**Canis lupus CALM1 – Calmodulin 1**

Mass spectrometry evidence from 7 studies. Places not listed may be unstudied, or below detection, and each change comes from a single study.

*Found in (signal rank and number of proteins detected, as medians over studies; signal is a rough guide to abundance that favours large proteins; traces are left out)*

  endothelial colony-forming cells	rank 38 of 7200 (1 study)
  mammary gland stroma	rank 43 of 160 (1 study)
  mammary tumor	rank 470 of 2000 (1 study)
  cerebrospinal fluid	rank 570 of 1000 (1 study)

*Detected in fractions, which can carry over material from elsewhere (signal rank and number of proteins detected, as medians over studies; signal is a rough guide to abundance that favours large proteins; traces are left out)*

  MDCK cells, extracellular vesicles	rank 66 of 570 (1 study)
  cerebrospinal fluid, extracellular vesicles	rank 190 of 1300 (1 study)

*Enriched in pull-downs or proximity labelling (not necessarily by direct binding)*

  claudin 24 pull-down vs GFP alone — anti-GFP pull-downs from MDCK-C7 cells expressing tagged human claudins or GFP — quantified only in Claudin 24 (n=4)
  Pals1-APEX2-EGFP with H2O2 (0 min) vs no-peroxide control — streptavidin pull-downs of APEX2 proximity-labelled proteins from MDCK-II cells — 7.6× (n=3)

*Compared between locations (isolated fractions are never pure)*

  SEC fraction 3 (EV-enriched) vs intact CSF — pooled cerebrospinal fluid from dogs — 15× higher (n=3)
  SEC fraction 3 vs SEC fraction 5 — pooled cerebrospinal fluid from dogs — 22× higher (n=3)